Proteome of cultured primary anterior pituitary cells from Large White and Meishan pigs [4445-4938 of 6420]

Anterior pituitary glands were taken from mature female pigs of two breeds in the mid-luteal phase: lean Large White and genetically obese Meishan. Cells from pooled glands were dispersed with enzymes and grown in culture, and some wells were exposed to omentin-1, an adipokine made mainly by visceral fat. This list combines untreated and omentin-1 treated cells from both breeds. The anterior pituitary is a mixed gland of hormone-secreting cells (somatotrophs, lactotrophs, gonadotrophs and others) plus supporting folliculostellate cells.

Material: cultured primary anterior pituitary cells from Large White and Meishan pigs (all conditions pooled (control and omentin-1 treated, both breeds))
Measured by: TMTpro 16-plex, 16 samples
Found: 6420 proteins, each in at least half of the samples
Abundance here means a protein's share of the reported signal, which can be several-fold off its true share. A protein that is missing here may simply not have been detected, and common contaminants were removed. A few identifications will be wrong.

Rank	Gene	Description	Share (ppm)
4445	EXOSC7	Ribosomal RNA-processing protein 42	33
4446	ZNF638	Zinc finger protein 638	33
4447	MTG1	Mitochondrial ribosome associated GTPase 1	33
4448	ATG3	Ubiquitin-like-conjugating enzyme ATG3	33
4449	HMGCR	3-hydroxy-3-methylglutaryl-coenzyme A reductase	33
4450	CCNT1	Cyclin-T1	33
4451	LAMTOR2	Late endosomal/lysosomal adaptor, MAPK and MTOR activator 2	33
4452	GOLT1B	Golgi transport 1B	33
4453	ADGRA3	Adhesion G protein-coupled receptor A3	33
4454	FADS1	Fatty acid desaturase 1	33
4455	EIF4ENIF1	Eukaryotic translation initiation factor 4E nuclear import factor 1	32
4456	ARHGAP27	Rho GTPase activating protein 27	32
4457	ADCY7	Adenylate cyclase type 7	32
4458	TSTD3	Sulfurtransferase	32
4459	EMG1	EMG1 N1-specific pseudouridine methyltransferase	32
4460	UBAP1	Ubiquitin-associated protein 1	32
4461	NDUFAF6	NADH:ubiquinone oxidoreductase complex assembly factor 6	32
4462	AAMP	Angio associated migratory cell protein	32
4463	MARK3	non-specific serine/threonine protein kinase	32
4464	MTSS1	MTSS I-BAR domain containing 1	32
4465	RWDD1	RWD domain containing 1	32
4466	REXO4	RNA exonuclease 4	32
4467	PTER	Phosphotriesterase-related protein	32
4468	POMGNT2	Protein O-linked-mannose beta-1,4-N-acetylglucosaminyltransferase 2	32
4469	SLC29A3	Equilibrative nucleoside transporter 3	32
4470	SARAF	Store-operated calcium entry-associated regulatory factor	32
4471	COX4I2	Cytochrome c oxidase subunit 4	32
4472	SF3B4	Splicing factor 3b subunit 4	32
4473	MX1	Interferon-induced GTP-binding protein Mx1	32
4474	ERO1B	Endoplasmic reticulum oxidoreductase 1 beta	32
4475	CD38	ADP-ribosyl cyclase/cyclic ADP-ribose hydrolase 1	32
4476	CNOT2	CCR4-NOT transcription complex subunit 2	32
4477	GTF3C4	Ral transcription factor IIIC subunit 4	32
4478	ACTN2	Actinin alpha 2	32
4479	MANEAL	Mannosidase endo-alpha like	32
4480	HBEGF	Proheparin-binding EGF-like growth factor	32
4481	DDX20	RNA helicase	32
4482	APBB1	Amyloid beta protein binding family B member 1	32
4483	PUSL1	tRNA pseudouridine synthase	32
4484	PLCG1	1-phosphatidylinositol 4,5-bisphosphate phosphodiesterase gamma	32
4485	PSMB9	Proteasome subunit beta	32
4486	TRIM26	Tripartite motif-containing protein 26	32
4487	PNKP	Polynucleotide kinase 3-phosphatase	32
4488	TOMM7	Mitochondrial import receptor subunit TOM7 homolog	32
4489	LOC110261434	Peptidase S1 domain-containing protein	32
4490	PISD	Phosphatidylserine decarboxylase proenzyme, mitochondrial	32
4491	TSPAN7	Tetraspanin	32
4492	AKTIP	AKT-interacting protein	32
4493	ATF1	Activating transcription factor 1	32
4494	BAG1	BAG family molecular chaperone regulator 1	32
4495	RAB4B	Ras-related protein Rab-4	32
4496	C14H1orf198	Chromosome 14 C1orf198 homolog	32
4497	REEP3	Receptor expression-enhancing protein	32
4498	TMBIM6	Bax inhibitor 1	32
4499	HABP4	Hyaluronan binding protein 4	32
4500	RRP15	RRP15-like protein	32
4501	CIAO2B	Cytosolic iron-sulfur assembly component 2B	32
4502	RAE1	mRNA export factor	32
4503	I3L7X7	Thioesterase domain-containing protein	32
4504	GIPC2	GIPC PDZ domain containing family member 2	32
4505	SLC25A33	Solute carrier family 25 member 33	32
4506	BTF3L4	Transcription factor BTF3	32
4507	RGL2	Ral guanine nucleotide dissociation stimulator like 2	32
4508	TMEM106B	Transmembrane protein 106B	32
4509	FUT11	Alpha-(1,3)-fucosyltransferase	32
4510	ARFGEF2	ADP ribosylation factor guanine nucleotide exchange factor 2	31
4511	UPF3B	UPF3B regulator of nonsense mediated mRNA decay	31
4512	FHIP2A	FHF complex subunit HOOK interacting protein 2A	31
4513	SRFBP1	Serum response factor-binding protein 1	31
4514	CACNA2D2	Calcium voltage-gated channel auxiliary subunit alpha2delta 2	31
4515	EPN2	Epsin 2	31
4516	PNO1	RNA-binding protein PNO1	31
4517	HNRNPLL	Heteroous nuclear ribonucleoprotein L like	31
4518	COQ8A	Atypical kinase COQ8A, mitochondrial	31
4519	CHMP6	Charged multivesicular body protein 6	31
4520	SOAT1	O-acyltransferase	31
4521	DENND3	DENN domain containing 3	31
4522	ATPSCKMT	ATP synthase c subunit lysine N-methyltransferase	31
4523	ZDHHC3	Palmitoyltransferase	31
4524	C6H19orf33	Immortalization up-regulated protein	31
4525	CDK13	Cyclin dependent kinase 13	31
4526	HDHD2	Haloacid dehalogenase-like hydrolase domain-containing protein 2	31
4527	TXNDC17	Thioredoxin domain-containing protein 17	31
4528	A0A8W4FRI5	Ig-like domain-containing protein	31
4529	NUMBL	Numb-like protein	31
4530	ATG101	Autophagy-related protein 101	31
4531	STX10	Syntaxin 10	31
4532	TMEM201	Transmembrane protein 201	31
4533	FXYD5	FXYD domain-containing ion transport regulator	31
4534	ANKMY2	Ankyrin repeat and MYND domain containing 2	31
4535	SUMO1	Small ubiquitin-related modifier 1	31
4536	CHD2	DNA helicase	31
4537	CPA1	Carboxypeptidase A1	31
4538	SAMD4A	Protein Smaug homolog 1	31
4539	MAP1A	Microtubule associated protein 1A	31
4540	MRPL35	Large ribosomal subunit protein bL35m	31
4541	COX20	Cytochrome c oxidase assembly protein COX20, mitochondrial	31
4542	A0A8W4FC14	Ig-like domain-containing protein	31
4543	CCDC134	Coiled-coil domain containing 134	31
4544	RUFY3	Protein RUFY3 isoform 2	31
4545	EIF1AD	Probable RNA-binding protein EIF1AD	31
4546	STK38	Serine/threonine kinase 38	31
4547	CHAF1B	Chromatin assembly factor 1 subunit B	31
4548	COPS3	COP9 signalosome complex subunit 3	31
4549	TTC19	Tetratricopeptide repeat domain 19	31
4550	BAZ1B	Bromodomain adjacent to zinc finger domain 1B	31
4551	MAN2C1	alpha-mannosidase	31
4552	IRGQ	Immunity related GTPase Q	31
4553	MDK	Midkine	31
4554	PELP1	Proline, glutamate and leucine rich protein 1	31
4555	RNASET2	Ribonuclease T2	31
4556	TRAPPC12	Trafficking protein particle complex subunit 12	31
4557	MSRB3	Peptide-methionine (R)-S-oxide reductase	31
4558	SORD	Sorbitol dehydrogenase	31
4559	IPO8	Importin 8	31
4560	GRAMD2B	GRAM domain containing 2B	31
4561	DTD2	D-aminoacyl-tRNA deacylase	31
4562	ARSB	Arylsulfatase B	30
4563	BFAR	Bifunctional apoptosis regulator	30
4564	USP46	Ubiquitin carboxyl-terminal hydrolase 46	30
4565	PTPRM	protein-tyrosine-phosphatase	30
4566	DOK1	Docking protein 1	30
4567	POLR2L	DNA-directed RNA polymerases I, II, and III subunit RPABC5	30
4568	CXCL14	C-X-C motif chemokine ligand 14	30
4569	SDCBP2	Syndecan binding protein 2	30
4570	MAD1L1	Mitotic arrest deficient 1 like 1	30
4571	VAMP8	Vesicle-associated membrane protein 8	30
4572	RTKN	Rhotekin	30
4573	ACVR1	Serine/threonine-protein kinase receptor	30
4574	ANKRD44	Ankyrin repeat domain 44	30
4575	KCTD14	BTB domain-containing protein	30
4576	GSDMD	Gasdermin-D	30
4577	MVK	Mevalonate kinase	30
4578	OTUD7B	ubiquitinyl hydrolase 1	30
4579	RABL3	Rab-like protein 3	30
4580	TRIM3	RING-type E3 ubiquitin transferase	30
4581	GLRX5	Glutaredoxin 5	30
4582	PUM2	Pumilio RNA binding family member 2	30
4583	CMPK2	Cytidine/uridine monophosphate kinase 2	30
4584	METTL16	U6 small nuclear RNA (adenine-(43)-N(6))-methyltransferase	30
4585	GGPS1	Geranylgeranyl diphosphate synthase 1	30
4586	MAP1LC3B	Microtubule-associated protein 1 light chain 3 beta	30
4587	STARD7	StAR related lipid transfer domain containing 7	30
4588	MCRIP1	MAPK regulated corepressor interacting protein 1	30
4589	MALT1	MALT1 paracaspase	30
4590	NUDT16	U8 snoRNA-decapping enzyme	30
4591	TOP3B	DNA topoisomerase	30
4592	DHX8	RNA helicase	30
4593	MBL1	Mannose-binding protein A	30
4594	CMBL	Carboxymethylenebutenolidase homolog	30
4595	WBP4	WW domain-binding protein 4	30
4596	NUSAP1	Nucleolar and spindle associated protein 1	30
4597	RAB11FIP4	RAB11 family interacting protein 4	30
4598	SAMD9	Sterile alpha motif domain containing 9	30
4599	SDHAF3	Succinate dehydrogenase assembly factor 3	30
4600	DMAP1	DNA methyltransferase 1-associated protein 1	30
4601	SIN3A	Paired amphipathic helix protein Sin3a	30
4602	NCOA4	Nuclear receptor coactivator 4	30
4603	ENTPD2	Ectonucleoside triphosphate diphosphohydrolase 2	30
4604	PRODH	Proline dehydrogenase	30
4605	SLC12A9	Solute carrier family 12 member 9	30
4606	TMEM132A	Transmembrane protein 132A	30
4607	BCKDHB	3-methyl-2-oxobutanoate dehydrogenase (2-methylpropanoyl-transferring)	30
4608	LRATD2	LRAT domain containing 2	30
4609	UBXN1	UBX domain protein 1	30
4610	NGRN	Neugrin	30
4611	BRD2	Bromodomain-containing protein 2	30
4612	MDC1	Mediator of DNA damage checkpoint protein 1	30
4613	RNF214	Ring finger protein 214	30
4614	SPAG1	Sperm associated antigen 1	30
4615	DNPH1	2-deoxynucleoside 5-phosphate N-hydrolase 1	30
4616	TRIM47	Tripartite motif containing 47	30
4617	CALN1	tRNA 4-demethylwyosine synthase (AdoMet-dependent)	29
4618	PADI2	Protein-arginine deiminase	29
4619	MMP2	72 kDa type IV collagenase	29
4620	MRPL32	Large ribosomal subunit protein bL32m	29
4621	TECPR1	Tectonin beta-propeller repeat containing 1	29
4622	TRMT1L	TRMT1-like protein	29
4623	RELL1	RELT like 1	29
4624	CYB561	Transmembrane ascorbate-dependent reductase CYB561	29
4625	RHBDL2	Rhomboid-related protein 2	29
4626	UBLCP1	Ubiquitin-like domain-containing CTD phosphatase 1	29
4627	GFUS	GDP-L-fucose synthase	29
4628	NCOR1	Nuclear receptor corepressor 1	29
4629	RINT1	RAD50 interactor 1	29
4630	FAM50A	Family with sequence similarity 50 member A	29
4631	EPHB3	Ephrin type-B receptor 3	29
4632	ZBTB40	Zinc finger and BTB domain containing 40	29
4633	AURKB	Aurora kinase B	29
4634	MTFP1	Mitochondrial fission process protein 1	29
4635	GRWD1	Glutamate-rich WD repeat-containing protein 1	29
4636	TOR1B	Torsin	29
4637	BCAR1	BCAR1 scaffold protein, Cas family member	29
4638	PTP4A1	Protein tyrosine phosphatase type IVA 1	29
4639	CDC34	Cell division cycle 34, ubiqiutin conjugating enzyme	29
4640	ABCD4	ATP binding cassette subfamily D member 4	29
4641	NMRAL1	NmrA-like family domain-containing protein 1	29
4642	BHMT	Betaine--homocysteine S-methyltransferase 1	29
4643	LGALSL	Galectin	29
4644	DYM	Dymeclin	29
4645	PALD1	Paladin	29
4646	SPRY1	Protein sprouty homolog 1	29
4647	SCRN1	Secernin 1	29
4648	ABHD14A	Abhydrolase domain containing 14A	29
4649	NEDD1	NEDD1 gamma-tubulin ring complex targeting factor	29
4650	LOC100624700	UDP-glucuronosyltransferase	29
4651	PLK1	Serine/threonine-protein kinase PLK	29
4652	CDC27	Cell division cycle protein 27 homolog	29
4653	DNASE1L1	Deoxyribonuclease-1-like 1	29
4654	PHACTR4	Phosphatase and actin regulator 4	29
4655	JPH1	Junctophilin	29
4656	HDDC2	5-deoxynucleotidase HDDC2	29
4657	POF1B	POF1B actin binding protein	29
4658	TOX	Thymocyte selection associated high mobility group box	29
4659	CKAP2	Cytoskeleton associated protein 2	29
4660	TUBA4A	Tubulin alpha chain	29
4661	TMEM41A	Transmembrane protein 41A	29
4662	MCMBP	Mini-chromosome maintenance complex-binding protein	29
4663	PRPSAP1	Phosphoribosyl pyrophosphate synthetase associated protein 1	29
4664	PTPN3	Tyrosine-protein phosphatase non-receptor type	29
4665	FOSL2	FOS like 2, AP-1 transcription factor subunit	29
4666	GABARAP	Gamma-aminobutyric acid receptor-associated protein	29
4667	TRA2A	Transformer 2 alpha homolog	29
4668	POLR2C	RNA polymerase II subunit C	29
4669	STRN3	Striatin 3	29
4670	MYH11	Myosin-11	29
4671	NDC80	Kinetochore protein NDC80	29
4672	PIR	Pirin	29
4673	LOC100516036	IF rod domain-containing protein	28
4674	PRPS2	Ribose-phosphate pyrophosphokinase 2	28
4675	POLD3	DNA polymerase delta subunit 3	28
4676	RALGAPA2	Ral GTPase activating protein catalytic subunit alpha 2	28
4677	CRLS1	cardiolipin synthase (CMP-forming)	28
4678	SPTLC3	Serine palmitoyltransferase 3	28
4679	TXNIP	Thioredoxin-interacting protein	28
4680	ISY1	ISY1 splicing factor homolog	28
4681	GGT1	Glutathione hydrolase 1 proenzyme	28
4682	DVL2	Dishevelled segment polarity protein 2	28
4683	SNX29	Sorting nexin 29	28
4684	SCFD2	Sec1 family domain containing 2	28
4685	DNAJC2	DnaJ homolog subfamily C member 2	28
4686	POMT2	Dolichyl-phosphate-mannose--protein mannosyltransferase	28
4687	PITX1	Homeobox protein	28
4688	PIP4K2A	Phosphatidylinositol 5-phosphate 4-kinase type-2 alpha	28
4689	CDA	Cytidine deaminase	28
4690	LRRK1	non-specific serine/threonine protein kinase	28
4691	TRIM2	Tripartite motif-containing protein 2	28
4692	CD9	CD9 antigen	28
4693	RPL37A	Ribosomal protein L37a	28
4694	DCAF8	DDB1 and CUL4 associated factor 8	28
4695	HERPUD1	Homocysteine inducible ER protein with ubiquitin like domain 1	28
4696	SLC30A5	Zinc transporter	28
4697	SLC30A6	Solute carrier family 30 member 6	28
4698	SPATA20	Spermatogenesis-associated protein 20	28
4699	METTL1	tRNA (guanine-N(7)-)-methyltransferase	28
4700	BNIP3	BCL2 interacting protein 3	28
4701	CCDC85C	Coiled-coil domain containing 85C	28
4702	MSRB2	L-methionine (R)-S-oxide reductase	28
4703	SLC45A2	Solute carrier family 45 member 2	28
4704	RBBP6	E3 ubiquitin-protein ligase RBBP6	28
4705	NUDT1	Oxidized purine nucleoside triphosphate hydrolase	28
4706	FLVCR1	FLVCR heme transporter 1	28
4707	PSMG1	Proteasome assembly chaperone 1	28
4708	TENT4B	Terminal nucleotidyltransferase 4B	28
4709	NRF1	Nuclear respiratory factor 1	28
4710	RETREG3	Reticulophagy regulator 3	28
4711	TELO2	Telomere length regulation protein TEL2 homolog	28
4712	ZDHHC13	Palmitoyltransferase	28
4713	TMEM19	Transmembrane protein 19	28
4714	SLC38A2	Sodium-coupled neutral amino acid symporter 2	28
4715	SAA2	Serum amyloid A-2 protein	28
4716	WASHC3	WASH complex subunit 3	28
4717	SMG1	non-specific serine/threonine protein kinase	28
4718	OGFRL1	Opioid growth factor receptor like 1	28
4719	OMA1	Metalloendopeptidase OMA1, mitochondrial	28
4720	AMOTL2	Angiomotin like 2	28
4721	IFT122	Intraflagellar transport protein 122 homolog	28
4722	SCAP	Sterol regulatory element-binding protein cleavage-activating protein	27
4723	POLB	DNA polymerase	27
4724	PARG	poly(ADP-ribose) glycohydrolase	27
4725	MLF2	Myeloid leukemia factor 2	27
4726	EEFSEC	Eukaryotic elongation factor, selenocysteine-tRNA specific	27
4727	TBC1D10A	TBC1 domain family member 10A	27
4728	TRMT11	tRNA (guanine(10)-N2)-methyltransferase homolog	27
4729	DYNLRB1	Dynein light chain roadblock-type 1	27
4730	PDK2	Protein-serine/threonine kinase	27
4731	BUB1B	BUB1 mitotic checkpoint serine/threonine kinase B	27
4732	PNKD	Hydrolase PNKD	27
4733	WRNIP1	ATPase WRNIP1 isoform 1	27
4734	CLASRP	CLK4 associating serine/arginine rich protein	27
4735	INF2	Inverted formin-2	27
4736	SAT2	Thialysine N-epsilon-acetyltransferase	27
4737	EML3	EMAP like 3	27
4738	TSPAN3	Tetraspanin	27
4739	LOC100154179	Golgi pH regulator A isoform 1	27
4740	DNAJC28	DnaJ heat shock protein family (Hsp40) member C28	27
4741	RALBP1	RalA binding protein 1	27
4742	HEPH	Hephaestin	27
4743	CST6	Cystatin E/M	27
4744	PLSCR4	Phospholipid scramblase	27
4745	CAB39L	Calcium binding protein 39 like	27
4746	LOC733579	Tripartite motif-containing protein 5-like	27
4747	MMS19	MMS19 nucleotide excision repair protein	27
4748	MAX	Protein max	27
4749	MAVS	Mitochondrial antiviral signaling protein	27
4750	MBOAT1	Lysophospholipid acyltransferase 1	27
4751	DHPS	Deoxyhypusine synthase	27
4752	ZC3H11A	Zinc finger CCCH domain-containing protein 11A isoform X1	27
4753	PECR	Peroxisomal trans-2-enoyl-CoA reductase	27
4754	TSC22D4	TSC22 domain family member 4	27
4755	EXOSC6	Exosome component 6	27
4756	RTF2	Replication termination factor 2	27
4757	GXYLT2	UDP-D-xylose:beta-D-glucoside alpha-1,3-D-xylosyltransferase	27
4758	HNMT	Histamine N-methyltransferase	27
4759	NCBP3	Nuclear cap-binding protein subunit 3	27
4760	ZDHHC6	Palmitoyltransferase	27
4761	TSPAN31	Tetraspanin-31	27
4762	CCDC86	Coiled-coil domain-containing protein 86	27
4763	SNRPF	Sm protein F	27
4764	HPF1	Histone PARylation factor 1	27
4765	AFG2A	vesicle-fusing ATPase	27
4766	MRPL33	Large ribosomal subunit protein bL33m	27
4767	ANKRD17	Ankyrin repeat domain 17	27
4768	ASS1	Argininosuccinate synthase	27
4769	ARIH2	RBR-type E3 ubiquitin transferase	27
4770	FABP5	Fatty acid-binding protein 5	27
4771	VWF	von Willebrand factor	27
4772	LATS2	Large tumor suppressor kinase 2	27
4773	ADGRG2	Adhesion G protein-coupled receptor G2	27
4774	VAV2	Vav guanine nucleotide exchange factor 2	27
4775	RBM42	RNA-binding protein 42	27
4776	SLC35F2	Solute carrier family 35 member F2	27
4777	EHBP1L1	EH domain binding protein 1 like 1	27
4778	PPFIBP2	PPFIA binding protein 2	27
4779	EED	Embryonic ectoderm development	27
4780	CLDN6	Claudin	27
4781	MYCBP2	RCR-type E3 ubiquitin transferase	27
4782	OARD1	O-acetyl-ADP-ribose deacetylase 1	27
4783	PTPRN2	Protein tyrosine phosphatase receptor type N2	27
4784	KIF7	Kinesin family member 7	26
4785	CWC27	Spliceosome-associated protein CWC27 homolog	26
4786	METTL26	Methyltransferase-like 26	26
4787	DHRS13	Dehydrogenase/reductase 13	26
4788	SELENOT	Selenoprotein T	26
4789	CCDC8	Coiled-coil domain containing 8	26
4790	TMEM97	Transmembrane protein 97	26
4791	RPF1	Ribosome production factor 1	26
4792	RBFOX1	RNA binding fox-1 homolog 1	26
4793	RHBDF1	Inactive rhomboid protein	26
4794	FHIT	Bis(5-adenosyl)-triphosphatase	26
4795	SNAPIN	SNARE-associated protein Snapin	26
4796	KIFC1	Kinesin-like protein	26
4797	UNC5B	Netrin receptor UNC5	26
4798	UBE2S	E2 ubiquitin-conjugating enzyme	26
4799	CLN8	CLN8 transmembrane ER and ERGIC protein	26
4800	HEMK1	peptide chain release factor N(5)-glutamine methyltransferase	26
4801	ANKRD50	Ankyrin repeat domain containing 50	26
4802	TEX30	Testis expressed 30	26
4803	COL5A2	Collagen alpha-2(V) chain	26
4804	GNPDA1	Glucosamine-6-phosphate isomerase	26
4805	SRP14	Signal recognition particle 14 kDa protein	26
4806	MANBAL	Mannosidase beta like	26
4807	STIM2	Stromal interaction molecule 2	26
4808	ITGA9	Integrin alpha-9	26
4809	LYRM4	LYR motif containing 4	26
4810	TRMT1	tRNA (guanine(26)-N(2))-dimethyltransferase	26
4811	TENM4	Teneurin transmembrane protein 4	26
4812	FERMT3	FERM domain containing kindlin 3	26
4813	MACROD1	Mono-ADP ribosylhydrolase 1	26
4814	CYBRD1	Plasma membrane ascorbate-dependent reductase CYBRD1	26
4815	FAP	Fibroblast activation protein alpha	26
4816	ANTKMT	Adenine nucleotide translocase lysine methyltransferase	26
4817	MTHFR	Methylenetetrahydrofolate reductase	26
4818	PITPNC1	Phosphatidylinositol transfer protein cytoplasmic 1	26
4819	PSMG4	Proteasome assembly chaperone 4	26
4820	IGSF3	Immunoglobulin superfamily member 3	26
4821	DIPK1B	Divergent protein kinase domain 1B	26
4822	CDH5	Cadherin-5	26
4823	SPOUT1	Putative methyltransferase C9orf114	26
4824	STXBP4	Syntaxin binding protein 4	26
4825	PARD3	Par-3 family cell polarity regulator	26
4826	DHX57	DEAH (Asp-Glu-Ala-Asp/His) box polypeptide 57	26
4827	C4BPA	Sushi domain-containing protein	26
4828	MED16	Mediator of RNA polymerase II transcription subunit 16	26
4829	PALS2	MAGUK p55 subfamily member 6 isoform X1	26
4830	PIGB	Mannosyltransferase	26
4831	FMO1	Flavin-containing monooxygenase 1	26
4832	NRBF2	Nuclear receptor binding factor 2	26
4833	NAV1	Neuron navigator 1	26
4834	C2H11orf68	Chromosome 2 C11orf68 homolog	26
4835	LOC100621844	IF rod domain-containing protein	26
4836	GPX7	Glutathione peroxidase	26
4837	FRMD4A	FERM domain containing 4A	26
4838	BAG4	BAG cochaperone 4	26
4839	TARBP1	TAR (HIV-1) RNA binding protein 1	25
4840	RFNG	Beta-1,3-N-acetylglucosaminyltransferase	25
4841	SYT1	Synaptotagmin	25
4842	GNL3L	G protein nucleolar 3 like	25
4843	FANCI	FA complementation group I	25
4844	PGGT1B	Geranylgeranyl transferase type-1 subunit beta	25
4845	PPP4R2	Protein phosphatase 4 regulatory subunit 2	25
4846	RABEPK	Rab9 effector protein with kelch motifs	25
4847	UPRT	Uracil phosphoribosyltransferase homolog	25
4848	COX17	Cytochrome c oxidase copper chaperone	25
4849	ECHDC2	Enoyl-CoA hydratase domain containing 2	25
4850	TRAF2	TNF receptor-associated factor	25
4851	ORC5	Origin recognition complex subunit 5	25
4852	SIRT2	NAD-dependent protein deacetylase sirtuin-2	25
4853	SIX3	SIX homeobox 3	25
4854	PRPF18	Pre-mRNA-splicing factor 18	25
4855	AGO3	Argonaute RISC catalytic component 3	25
4856	SKAP2	Src kinase-associated phosphoprotein 2	25
4857	PGP	Glycerol-3-phosphate phosphatase	25
4858	FXR2	FMR1 autosomal homolog 2	25
4859	DAXX	Death domain-associated protein 6	25
4860	IMMP1L	Mitochondrial inner membrane protease subunit	25
4861	GM2A	Ganglioside GM2 activator	25
4862	SLC9A1	Sodium/hydrogen exchanger 1	25
4863	YTHDF1	YTH domain-containing family protein	25
4864	PQBP1	Polyglutamine-binding protein 1	25
4865	MORF4L2	Mortality factor 4-like protein 2	25
4866	SULT1E1	Sulfotransferase	25
4867	RPF2	Ribosome production factor 2 homolog	25
4868	DPY19L3	Dpy-19 like C-mannosyltransferase 3	25
4869	SUGCT	Succinyl-CoA:glutarate-CoA transferase	25
4870	TMEM222	Transmembrane protein 222	25
4871	TBC1D9B	TBC1 domain family member 9B	25
4872	DPCD	Protein DPCD	25
4873	YTHDC2	RNA helicase	25
4874	LMBRD2	LMBR1 domain containing 2	25
4875	A0A287A0G8	Endogenous retrovirus group K member 25 Pol	25
4876	TRAPPC2L	Trafficking protein particle complex subunit 2-like protein	25
4877	STX6	Syntaxin 6	25
4878	AKAP1	A-kinase anchoring protein 1	25
4879	NUP188	Nucleoporin NUP188	25
4880	ZNF593	Zinc finger protein 593	25
4881	GINS3	DNA replication complex GINS protein PSF3	25
4882	TRAPPC5	Trafficking protein particle complex subunit 5	25
4883	DPH6	Diphthine--ammonia ligase	25
4884	CDC25C	Cell division cycle 25C	25
4885	SLC4A1AP	Solute carrier family 4 member 1 adaptor protein	25
4886	SF3B5	Splicing factor 3B subunit 5	25
4887	CFD	Complement factor D	25
4888	CLEC16A	C-type lectin domain containing 16A	25
4889	GCNT4	Glucosaminyl (N-acetyl) transferase 4	25
4890	ALG11	GDP-Man:Man(3)GlcNAc(2)-PP-Dol alpha-1,2-mannosyltransferase	25
4891	ERAL1	GTPase Era, mitochondrial	25
4892	MEMO1	Protein MEMO1	25
4893	PARP2	Poly(ADP-ribose) polymerase 2	25
4894	REX1BD	Required for excision 1-B domain containing	25
4895	CSTF1	Cleavage stimulation factor 50 kDa subunit	25
4896	DHX16	Pre-mRNA-splicing factor ATP-dependent RNA helicase DHX16	25
4897	ARK2N	Chromosome 1 C18orf25 homolog	25
4898	RPRD2	Regulation of nuclear pre-mRNA domain containing 2	25
4899	RAB3B	Ras-related protein Rab-3B	25
4900	CD2BP2	CD2 cytoplasmic tail binding protein 2	25
4901	FBLN7	Fibulin 7	25
4902	RBM19	RNA binding motif protein 19	25
4903	A0A287AVB5	Hexosyltransferase	25
4904	COX6A1	Cytochrome c oxidase subunit	25
4905	STRN4	Striatin 4	25
4906	SRA1	Steroid receptor RNA activator 1	25
4907	MRPS24	28S ribosomal protein S24, mitochondrial	25
4908	C9H11orf54	Chromosome 9 C11orf54 homolog	25
4909	KDELR1	ER lumen protein-retaining receptor	25
4910	GNA12	G protein subunit alpha 12	25
4911	DOHH	Deoxyhypusine hydroxylase	25
4912	OSGEPL1	N(6)-L-threonylcarbamoyladenine synthase	25
4913	COL9A1	Collagen type IX alpha 1 chain	24
4914	APH1A	Gamma-secretase subunit APH-1	24
4915	DPYD	Dihydropyrimidine dehydrogenase [NADP(+)]	24
4916	ABCA2	ATP binding cassette subfamily A member 2	24
4917	HOGA1	4-hydroxy-2-oxoglutarate aldolase, mitochondrial	24
4918	ABT1	Activator of basal transcription 1	24
4919	CDC42EP5	CDC42 effector protein 5	24
4920	PDCD4	Programmed cell death protein 4	24
4921	TAF7	Transcription initiation factor TFIID subunit 7	24
4922	HFE	Homeostatic iron regulator	24
4923	PIN4	Peptidyl-prolyl cis-trans isomerase	24
4924	GMPPB	Mannose-1-phosphate guanylyltransferase catalytic subunit beta	24
4925	LGALS9	Galectin	24
4926	SORCS1	Sortilin related VPS10 domain containing receptor 1	24
4927	FGD4	FYVE, RhoGEF and PH domain containing 4	24
4928	SLC25A44	Solute carrier family 25 member 44	24
4929	NUDT4	diphosphoinositol-polyphosphate diphosphatase	24
4930	ZFC3H1	Zinc finger C3H1-type containing	24
4931	TRIM33	RING-type E3 ubiquitin transferase	24
4932	MPI	Mannose-6-phosphate isomerase	24
4933	MT-ND1	NADH-ubiquinone oxidoreductase chain 1	24
4934	SLC25A28	Mitoferrin-2	24
4935	PPIE	Peptidyl-prolyl cis-trans isomerase E	24
4936	SIX2	SIX homeobox 2	24
4937	LRRC58	Leucine rich repeat containing 58	24
4938	AURKA	Aurora kinase A	24